# Caenorhabditis elegans Dimethylaniline monooxygenase (fmo-1)

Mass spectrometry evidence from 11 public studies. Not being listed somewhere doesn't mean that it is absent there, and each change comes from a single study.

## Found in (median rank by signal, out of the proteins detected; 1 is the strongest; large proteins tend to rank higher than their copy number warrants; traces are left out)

* whole animal [no. 2400 of 5500 (2 studies, 1900 to 2900)]
* young adult [no. 2400 of 5200 (2 studies, 1600 to 3200)]
* larva [no. 1900 of 3300 (1 study)]
* dauer larva [no. 1900 of 3100 (1 study)]
* whole organism [no. 3100 of 5300 (1 study)]

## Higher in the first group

* insoluble fraction of lysate from non-synchronized hsp-17 deletion Caenorhabditis elegans heated at 37 °C | added Sip1 vs no added chaperone | 2.4-fold (n=4)

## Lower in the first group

* whole L1 larvae of Caenorhabditis elegans lin-52(n771) mutants | UV-B (60 mJ/cm2, 6 h) vs mock treatment | 1.7-fold (n=5)
* insoluble protein aggregates from Caenorhabditis elegans | day 6 vs day 0, wild type | quantified only in wt D0 (n=3)
* soluble fraction of lysate from non-synchronized hsp-17 deletion Caenorhabditis elegans heated at 37 °C | added Hsp17 vs no added chaperone | 1.6-fold (n=4)
* soluble fraction of lysate from non-synchronized hsp-17 deletion Caenorhabditis elegans heated at 37 °C | added Sip1 vs no added chaperone | quantified only in lysate alone (n=4)
* whole adult Caenorhabditis elegans worms fed E. coli HT115 | tif-1A RNAi vs control RNAi at adult day 12 | 2.3-fold (n=5)

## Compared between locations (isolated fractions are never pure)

* Caenorhabditis elegans | gonad vs intestine, tissue pooled from five worms | quantified only in intestine, 5 worms (n=4)